**Calpain-3 (capn3a) in Danio rerio**

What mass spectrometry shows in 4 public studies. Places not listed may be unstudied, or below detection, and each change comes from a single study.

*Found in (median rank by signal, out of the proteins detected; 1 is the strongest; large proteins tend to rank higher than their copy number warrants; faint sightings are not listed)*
- eye	no. 310 of 2700 (1 study)
- embryo	no. 840 of 4600 (2 studies, 620 to 1100)

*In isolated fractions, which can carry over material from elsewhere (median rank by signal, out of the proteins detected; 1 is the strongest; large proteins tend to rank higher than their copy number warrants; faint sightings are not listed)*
- lens, nucleus	no. 98 of 1500 (1 study)
- lens, cortex	no. 130 of 1600 (1 study)